== UBXN1 – UBX domain-containing protein 1 in Homo sapiens (entries 1 to 300 of 900) ==

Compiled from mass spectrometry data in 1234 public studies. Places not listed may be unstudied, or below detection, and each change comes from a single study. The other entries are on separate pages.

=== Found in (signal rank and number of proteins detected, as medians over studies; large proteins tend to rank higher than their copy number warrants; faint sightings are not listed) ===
Flp-In 293 cells  rank 240 of 7700 (1 study)
HEK293 Flp-In cells  rank 350 of 8400 (1 study)
bone marrow mesenchymal progenitor cells  rank 220 of 3500 (1 study)
Huh7 xenograft tumor (Homo sapiens with Mus musculus)  rank 310 of 4400 (1 study)
HEK293A cells  rank 320 of 4400 (1 study)
QBI-293 cells  rank 460 of 7000 (1 study)
LN-18 cells  rank 260 of 2300 (1 study)
HEK293T cells (Homo sapiens with Human immunodeficiency virus 1)  rank 190 of 800 (1 study)
SK-MEL-239 cells  rank 480 of 4700 (1 study)
pancreatic cancer cell lines  rank 420 of 3500 (1 study)
stem cell-derived islets  rank 500 of 4700 (1 study)
SCaBER cells  rank 550 of 5400 (1 study)
telencephalic organoids  rank 590 of 5900 (1 study)
SEM cells  rank 770 of 8100 (1 study)
aortic smooth muscle cells  rank 640 of 5300 (1 study)
brain organoids (Homo sapiens with Oropouche virus)  rank 640 of 5200 (1 study)
MEG-01 cells  rank 750 of 7300 (2 studies, 720 to 790)
OV81.2 cells  rank 750 of 7200 (1 study)
hematopoietic stem cells  rank 530 of 3500 (1 study)
OCI cells  rank 500 of 2900 (1 study)
neural stem cells  rank 860 of 8400 (2 studies, 690 to 1000)
hESC-derived organoids  rank 790 of 7200 (1 study)
BT40 cells  rank 660 of 4600 (1 study)
cultured adipocytes  rank 750 of 6000 (1 study)
MFM223 and MDA-MB-231 cells  rank 820 of 6900 (1 study)
Ewing sarcoma cells  rank 840 of 7300 (1 study)
SK-MEL-147 cells  rank 880 of 8000 (1 study)
OVCAR-8 cells  rank 780 of 6000 (3 studies, 680 to 2300)
NBL-S cells  rank 630 of 3900 (1 study)
H1299 cells  rank 870 of 7300 (3 studies, 380 to 970)
lymphoma cell lines  rank 1000 of 9100 (1 study)
LS1034 cells  rank 930 of 7900 (1 study)
SNU-387 cells  rank 840 of 6300 (2 studies, 530 to 1200)
MAST109 cells  rank 1000 of 8700 (1 study)
MDA-MB-436 cells  rank 440 of 1600 (1 study)
EBC-1 cells  rank 790 of 5000 (2 studies, 660 to 920)
BEAS-2B cells  rank 800 of 5100 (2 studies, 780 to 820)
NLF cells  rank 670 of 3600 (1 study)
H9 embryonic stem cells  rank 760 of 4600 (1 study)
HCT-15 cells  rank 870 of 5900 (2 studies, 350 to 1400)
JSQ-3 cells  rank 650 of 3300 (1 study)
medulloblastoma tumor  rank 1000 of 8300 (1 study)
mobilized peripheral blood CD34+ cells  rank 1100 of 8300 (1 study)
skin organoid epidermis  rank 980 of 7100 (1 study)
Mast97 cells  rank 1100 of 8700 (1 study)
EA.hy926 cells  rank 1000 of 7900 (2 studies, 940 to 1200)
colon cancer cells  rank 920 of 6100 (1 study)
neural progenitor cells  rank 900 of 5700 (5 studies, 360 to 1400)
leukemic stem/progenitor cells  rank 1000 of 7800 (1 study)
SH-SY5Y cells  rank 1000 of 7100 (16 studies, middle half 780 to 1300)
melanoma  rank 1000 of 7300 (3 studies, 870 to 1600)
EGI-1 cells  rank 920 of 5800 (1 study)
imBMEP-A cells  rank 720 of 3500 (1 study)
RKO cells  rank 910 of 5600 (8 studies, middle half 820 to 1600)
trophectoderm-like cells  rank 1100 of 8600 (1 study)
A375R cells  rank 930 of 5600 (1 study)
OPM-2 cells  rank 1100 of 8100 (1 study)
KCNR cells  rank 1200 of 8700 (1 study)
cultured cancer cells  rank 1100 of 8300 (1 study)
U-87 MG cells  rank 1100 of 7400 (3 studies, 890 to 1700)
NIH:OVCAR-3 cells  rank 880 of 4900 (1 study)
293T cells (Homo sapiens with Severe acute respiratory syndrome coronavirus 2)  rank 1100 of 7600 (1 study)
circulating osteoprogenitor cells  rank 680 of 2900 (1 study)
SK-N-BE(2) cells  rank 1000 of 6600 (2 studies, 700 to 1400)
oral squamous cell carcinoma  rank 870 of 4600 (1 study)
LPS141 cells  rank 1200 of 8200 (1 study)
tonsil  rank 910 of 5000 (1 study)
iPSC-derived dopaminergic neurons  rank 1200 of 8800 (1 study)
BLM cells  rank 1100 of 7700 (1 study)
K562 cells  rank 1000 of 6000 (22 studies, middle half 840 to 1300)
double-positive cells  rank 990 of 5800 (1 study)
A375 cells  rank 980 of 5600 (14 studies, middle half 650 to 1100)
LM2 cells  rank 1100 of 7400 (1 study)
LP-1 cells  rank 1200 of 8100 (1 study)
SK-MEL-2 cells  rank 1200 of 8000 (1 study)
SKM-1 cells  rank 1100 of 6000 (1 study)
RC-K8 cells  rank 1200 of 7800 (1 study)
HMy2.C1R cells  rank 1200 of 7700 (1 study)
adipose-derived stem cells  rank 760 of 3100 (1 study)
thrombus  rank 660 of 2300 (1 study)
SD-1 cells  rank 1000 of 5700 (1 study)
CaOV3 cells  rank 980 of 5000 (1 study)
Panc-1 cells  rank 1100 of 5900 (7 studies, 800 to 2300)
UM-UC-3 cells  rank 990 of 5200 (1 study)
LUHMES cells  rank 960 of 4700 (2 studies, 750 to 1200)
HUVEC-CS cells  rank 1100 of 5900 (1 study)
OVSAHO cells  rank 990 of 5000 (1 study)
SK-N-BE(2)-C cells  rank 970 of 4700 (1 study)
pluripotent stem cell-derived neurons  rank 900 of 4100 (1 study)
JeKo-1 cells  rank 1100 of 5500 (1 study)
Flp-In T-REx 293 cells  rank 1300 of 8300 (1 study)
VL-17A cells  rank 1100 of 6100 (1 study)
lung adenocarcinoma cells  rank 1200 of 7100 (2 studies, 1100 to 1200)
T47D cells  rank 930 of 4300 (8 studies, middle half 720 to 1300)
MD55A3 cells  rank 1200 of 7700 (1 study)
HT-1080 cells  rank 1200 of 6600 (4 studies, 1100 to 2600)
NCI-H23 cells  rank 1100 of 5400 (2 studies, 660 to 1500)
SQ20B cells  rank 820 of 3200 (1 study)
neurons  rank 1100 of 5800 (1 study)
HT-29 cells  rank 1300 of 7500 (5 studies, 1100 to 1800)
epithelial cells  rank 780 of 2900 (1 study)
A431 cells  rank 1100 of 6200 (4 studies, 430 to 2900)
MV4-11 cells  rank 1200 of 6700 (5 studies, 900 to 1700)
medulloblastoma  rank 1300 of 7700 (2 studies, 1000 to 1600)
reticulocytes  rank 500 of 1200 (1 study)
frontal lobe  rank 800 of 3000 (1 study)
PLB-985 cells  rank 1100 of 5900 (1 study)
jejunal enteroids  rank 1200 of 6700 (1 study)
motor cortex  rank 820 of 3000 (1 study)
T-ALL cells  rank 1300 of 7500 (1 study)
liver sinusoidal endothelial cells  rank 1200 of 6800 (1 study)
DU145 cells  rank 1200 of 6200 (2 studies)
Merkel cell carcinoma xenograft tumor (Homo sapiens with Mus musculus)  rank 1600 of 11000 (1 study)
SUIT-2.028 cells  rank 630 of 1700 (1 study)
NCI-H660 cells  rank 1500 of 9500 (1 study)
Patu-T cells  rank 790 of 2800 (1 study)
cortical neurons  rank 700 of 2200 (1 study)
testis  rank 1200 of 5700 (1 study)
CD8+ CAR-T cells  rank 1200 of 6400 (1 study)
U251 cells  rank 1100 of 5400 (3 studies, 1100 to 1800)
prostate cancer cells  rank 1300 of 7100 (3 studies, 1100 to 4500)
MM6 cells  rank 1200 of 5900 (1 study)
NCI-H2030 cells  rank 1200 of 6500 (2 studies, 910 to 1600)
induced neurons  rank 1200 of 5900 (5 studies, 960 to 2100)
A2780 cells  rank 1200 of 6100 (4 studies, 520 to 1700)
HL-60 cells  rank 1100 of 4800 (4 studies, 700 to 1600)
coronary artery smooth muscle cells  rank 960 of 3800 (1 study)
HGEK-16 gingival keratinocytes (Homo sapiens with Aggregatibacter aphrophilus)  rank 900 of 3300 (1 study)
SK-N-BE(2) cells (Homo sapiens with Human alphaherpesvirus 3)  rank 1200 of 5600 (1 study)
NALM-6 cells  rank 1400 of 8100 (1 study)
KG-1a cells  rank 1200 of 6000 (1 study)
cholangiocytes  rank 1400 of 7500 (1 study)
kidney endothelial cells  rank 1500 of 8500 (1 study)
LM3 cells  rank 1200 of 5300 (1 study)
Huh7 cells  rank 1400 of 7200 (11 studies, middle half 930 to 1700)
interventricular septum  rank 1200 of 5400 (1 study)
cancer cell lines  rank 1300 of 6900 (2 studies, 1100 to 1600)
AC16 cells  rank 1300 of 6500 (2 studies, 1100 to 1500)
SIG-M5 cells  rank 1200 of 5800 (1 study)
SW1990 cells  rank 1300 of 7000 (1 study)
cardiac endothelial cells  rank 1500 of 8400 (1 study)
Jurkat cells  rank 1200 of 5900 (18 studies, middle half 1100 to 1800)
HEL cells  rank 1200 of 5500 (1 study)
HGEK-16 gingival keratinocytes (Homo sapiens with Aggregatibacter actinomycetemcomitans)  rank 930 of 3300 (1 study)
luminal progenitor cells  rank 1200 of 5800 (1 study)
SK-BR-3 cells  rank 1200 of 5600 (3 studies, 680 to 3100)
KURAMOCHI cells  rank 1200 of 5100 (1 study)
SW620 cells  rank 1300 of 6500 (5 studies, 900 to 2100)
ML-2 cells  rank 1200 of 5800 (1 study)
stratum corneum  rank 970 of 3500 (1 study)
subcutaneous adipose tissue  rank 1100 of 4800 (2 studies, 900 to 1400)
bone marrow reticulocytes  rank 680 of 1700 (1 study)
red blood cells  rank 440 of 710 (2 studies, 340 to 530)
H441 cells  rank 1400 of 7700 (2 studies, 1300 to 1600)
WaGa cells (Homo sapiens with Merkel cell polyomavirus)  rank 1100 of 4200 (1 study)
CD4+ T cells  rank 1200 of 5200 (4 studies, 1000 to 3300)
iPSC-derived astrocytes  rank 1400 of 6900 (2 studies, 1100 to 1600)
MDA-MB-468 cells  rank 1200 of 5600 (5 studies, 960 to 2500)
LGG275 astrocytoma cells  rank 1200 of 5300 (1 study)
ES-2 cells  rank 1200 of 4800 (1 study)
AsPC-1 cells  rank 1200 of 5300 (2 studies, 1000 to 1400)
HGEK-16 gingival keratinocytes  rank 920 of 3100 (1 study)
293T cells  rank 1200 of 5400 (2 studies, 1100 to 1300)
lung endothelial cells  rank 1500 of 8500 (1 study)
BeWo b30 cells  rank 1100 of 4000 (1 study)
cerebellar white matter  rank 500 of 890 (1 study)
dorsal subventricular zone  rank 470 of 770 (1 study)
perirhinal cortex  rank 1200 of 4900 (1 study)
chorionic villus  rank 440 of 680 (1 study)
HEK293T cells  rank 1200 of 5400 (44 studies, middle half 910 to 1500)
epidermis of skin equivalent  rank 1000 of 3700 (1 study)
iPSC-derived myoblasts  rank 1300 of 5700 (1 study)
OCI-AML5 cells  rank 1300 of 5900 (1 study)
iPSC-derived macrophages  rank 1200 of 5300 (3 studies, 920 to 2600)
PC-3 cells  rank 1400 of 6400 (9 studies, middle half 1100 to 1500)
HGEK-16 gingival keratinocytes (Homo sapiens with Aggregatibacter aphrophilus with Aggregatibacter actinomycetemcomitans)  rank 980 of 3300 (1 study)
HEK293T cells (Homo sapiens with Human immunodeficiency virus 2)  rank 480 of 820 (1 study)
HEK293 cells  rank 1300 of 6000 (47 studies, middle half 1000 to 1800)
MDA-MB-415 cells  rank 1100 of 4000 (1 study)
RS4;11 cells  rank 1300 of 5800 (1 study)
lung microvascular endothelial cells  rank 1200 of 4600 (1 study)
Huh1 cells  rank 1300 of 5900 (2 studies, 1000 to 1600)
bronchial epithelial cells (Homo sapiens with Severe acute respiratory syndrome coronavirus 2)  rank 1300 of 5400 (1 study)
MelJuSo cells  rank 1200 of 5000 (2 studies, 990 to 1500)
1321N1 cells  rank 1800 of 11000 (1 study)
bronchial epithelial cells (Homo sapiens with Severe acute respiratory syndrome-related coronavirus)  rank 1300 of 5400 (1 study)
intestinal epithelial cell monolayers  rank 1300 of 5500 (1 study)
NB4 cells  rank 1200 of 4900 (2 studies, 1200 to 1300)
22Rv1 cells  rank 1200 of 5100 (9 studies, middle half 1100 to 1800)
PSN1 cells  rank 1700 of 8900 (1 study)
MM.1S cells  rank 1300 of 5600 (8 studies, middle half 1100 to 2000)
Mono-Mac-6 cells  rank 1400 of 6000 (1 study)
gingival fibroblasts (Homo sapiens with Human alphaherpesvirus 1)  rank 1300 of 5200 (1 study)
naive T cells  rank 1300 of 5400 (1 study)
dermal lymphatic endothelial cells  rank 1200 of 4600 (1 study)
THP-1 cells (Homo sapiens with Semliki Forest virus)  rank 1200 of 4900 (1 study)
ME-1 cells  rank 1300 of 5800 (1 study)
HCC1937 cells  rank 1100 of 4100 (1 study)
synovial fibroblasts  rank 1100 of 4100 (2 studies, 590 to 1700)
HUVEC  rank 1400 of 6000 (7 studies, 860 to 1900)
PL-21 cells  rank 1300 of 5700 (1 study)
CD34+ hematopoietic stem/progenitor cells  rank 1500 of 7000 (1 study)
urinary bladder  rank 1200 of 4600 (1 study)
MOLM-13 cells  rank 1200 of 4800 (4 studies, 660 to 1900)
A549 cells (Homo sapiens with Influenza A virus)  rank 1500 of 7100 (4 studies, 1300 to 3100)
TT cells  rank 1600 of 8100 (1 study)
meninges  rank 1000 of 3100 (1 study)
PC-3 and PC-3M cells  rank 920 of 2600 (1 study)
colon submucosa/wall  rank 980 of 3000 (1 study)
SCC61 cells  rank 1000 of 3300 (1 study)
organotypic epidermis  rank 1500 of 6700 (1 study)
medial ganglionic eminence  rank 500 of 760 (1 study)
aortic endothelial cells  rank 1400 of 6100 (2 studies, 1200 to 1600)
T-REx-293 cells  rank 1500 of 7100 (2 studies, 1500 to 1600)
OVCAR-3 cells  rank 1600 of 7300 (3 studies, 1300 to 2400)
OMM2.5 cells  rank 1100 of 3400 (1 study)
786-O cells  rank 740 of 1600 (1 study)
A431/CCKBR cells  rank 1100 of 3500 (1 study)
brain endothelial cells  rank 1700 of 8500 (1 study)
LX-2 cells  rank 1600 of 7300 (2 studies, 910 to 2200)
endothelial colony forming cells  rank 1700 of 8300 (1 study)
HSC-6 cells  rank 1100 of 3200 (1 study)
SU-DIPGXIII cells  rank 950 of 2600 (1 study)
BJ-5ta cells  rank 1500 of 6400 (1 study)
cerebral organoids  rank 1400 of 5700 (8 studies, middle half 1100 to 2100)
memory T cells  rank 1400 of 5500 (1 study)
blood outgrowth endothelial cells  rank 1700 of 8300 (1 study)
coronary artery endothelial cells  rank 1200 of 3900 (4 studies, 1000 to 1700)
1BR3-hTERT cells  rank 1600 of 7400 (1 study)
adipocytes  rank 1100 of 3700 (2 studies, 930 to 1300)
pluripotent stem cells  rank 1400 of 5600 (1 study)
brain  rank 1300 of 4700 (5 studies, 710 to 2000)
H460 cells  rank 1300 of 4800 (2 studies, 680 to 1900)
HMC3 cells  rank 1700 of 8100 (2 studies, 1300 to 2100)
H4 cells  rank 1300 of 5100 (1 study)
COR-L24 cells  rank 1700 of 8500 (1 study)
A549 cells  rank 1500 of 6200 (27 studies, middle half 1300 to 1800)
induced pluripotent stem cells  rank 1600 of 7300 (18 studies, middle half 1200 to 1700)
HK-2 cells  rank 1300 of 4600 (2 studies, 330 to 2300)
U937 cells  rank 1400 of 5800 (5 studies, 1200 to 1900)
SET-2 cells  rank 1500 of 5900 (1 study)
subplate  rank 550 of 830 (1 study)
Huh7 cells (Homo sapiens with Zika virus)  rank 810 of 1800 (1 study)
jejunal mucosa  rank 1500 of 6400 (1 study)
dental pulp stem cells  rank 1300 of 4400 (1 study)
entorhinal cortex  rank 1300 of 4800 (1 study)
JJN-3 cells  rank 1800 of 8400 (1 study)
MUTZ-3 cells  rank 1200 of 4200 (1 study)
EOL-1 cells  rank 1500 of 5900 (1 study)
143B cells  rank 1300 of 4500 (1 study)
MKL-1 cells (Homo sapiens with Merkel cell polyomavirus)  rank 1200 of 3900 (1 study)
SaOS-2 cells  rank 1600 of 7000 (1 study)
HEL92.1.7 cells  rank 1500 of 5800 (1 study)
skull  rank 1300 of 4200 (2 studies, 400 to 2100)
metastatic pancreatic ductal adenocarcinoma tumor  rank 1600 of 7000 (1 study)
OE33 cells  rank 1300 of 4600 (2 studies, 1200 to 1400)
brainstem organoids  rank 1100 of 3000 (1 study)
liver endothelial cells  rank 1800 of 8400 (1 study)
IGROV1 cells  rank 1400 of 5200 (1 study)
PeTa cells  rank 1200 of 3700 (1 study)
WM-266-4 cells  rank 960 of 2500 (1 study)
K029A cells  rank 1600 of 6600 (1 study)
U1 cells (Homo sapiens with Human immunodeficiency virus 1)  rank 1600 of 6400 (1 study)
umbilical vein endothelial cells  rank 1500 of 5600 (4 studies, 1100 to 1800)
T cells  rank 1200 of 3700 (7 studies, 260 to 1500)
WPMY-1 cells  rank 1100 of 3100 (1 study)
UT-7 cells  rank 1500 of 5900 (1 study)
HaCaT cells  rank 1200 of 3900 (7 studies, 660 to 2600)
left atrium  rank 1400 of 5300 (1 study)
pancreatic β-like cell spheroids  rank 960 of 2400 (1 study)
WM239A cells  rank 1700 of 7200 (1 study)
femoral artery  rank 1200 of 3600 (1 study)
Panc 10.05 cells  rank 1500 of 5500 (1 study)
GAMG cells  rank 1700 of 7000 (2 studies, 1100 to 2300)
PANC-1 and stellate cell co-culture  rank 940 of 2200 (1 study)
B cells  rank 1300 of 4400 (2 studies, 1200 to 1400)
Huh7 cells (Homo sapiens with Poliovirus)  rank 850 of 1800 (1 study)
SeAx cells  rank 1200 of 3500 (1 study)
iPSC-derived neuronal cells  rank 1800 of 7600 (1 study)
occipital cortex  rank 1200 of 3800 (1 study)
ventricular zone  rank 1000 of 2600 (1 study)
SNU-C5 cells (Homo sapiens with Escherichia coli)  rank 1900 of 9100 (1 study)
articular chondrocytes  rank 1700 of 7200 (1 study)
U2OS cells  rank 1600 of 5900 (16 studies, middle half 1300 to 1900)
MNT-1 cells  rank 1600 of 5800 (2 studies, 880 to 2200)
esophagus  rank 1400 of 4600 (4 studies, 1300 to 2900)
A549 cells (Homo sapiens with Simian adenovirus Y25 with Severe acute respiratory syndrome coronavirus 2)  rank 1600 of 6400 (1 study)
NB1 cells  rank 1900 of 8300 (2 studies, 1700 to 2100)
Huh-7 Lunet cells  rank 1100 of 2700 (1 study)
colon organoids  rank 1800 of 7500 (1 study)
myoblasts (Homo sapiens with Zika virus)  rank 1200 of 3300 (1 study)
pancreatic stellate cells  rank 1100 of 2800 (2 studies, 890 to 1300)
glioma stem cells  rank 1900 of 8500 (2 studies, 1800 to 2000)
OCI-AML2 cells  rank 1600 of 6100 (1 study)
mesenchymal stem cells  rank 1500 of 5400 (2 studies, 1200 to 1800)
SK-OV-3 cells  rank 1200 of 3400 (6 studies, 520 to 1700)
adrenal gland  rank 1700 of 6900 (2 studies, 1400 to 2000)
A1847 cells  rank 1400 of 4400 (1 study)
stem cell-derived cerebral organoids  rank 1600 of 5600 (1 study)
A549 cells (Homo sapiens with Influenza B virus)  rank 1500 of 5300 (1 study)